**Negative-mode polar metabolites in surface-water suspended particles of the North Pacific Subtropical Gyre**

Surface seawater was filtered onto 0.2 µm filters at stations along a transect across a mesoscale eddy dipole in the North Pacific Subtropical Gyre, capturing the microbial plankton community. Polar metabolites were extracted and quantified with targeted HILIC mass spectrometry in negative ionization mode, which suits acidic compounds such as sulfonates and nucleotides.

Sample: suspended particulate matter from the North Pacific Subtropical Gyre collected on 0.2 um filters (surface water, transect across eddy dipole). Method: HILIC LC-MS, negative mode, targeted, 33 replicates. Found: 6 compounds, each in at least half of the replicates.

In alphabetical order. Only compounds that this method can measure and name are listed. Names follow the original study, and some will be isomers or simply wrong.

  3-Sulfopropanediol
  AMP
  Isethionic acid
  Pyroglutamic acid
  Sucrose
  Taurine

Several of the compounds are sulfur-containing: taurine, isethionic acid and 3-sulfopropanediol (DHPS). DHPS and isethionate are made by some phytoplankton and are consumed by heterotrophic bacteria. Sucrose is an osmolyte of marine cyanobacteria.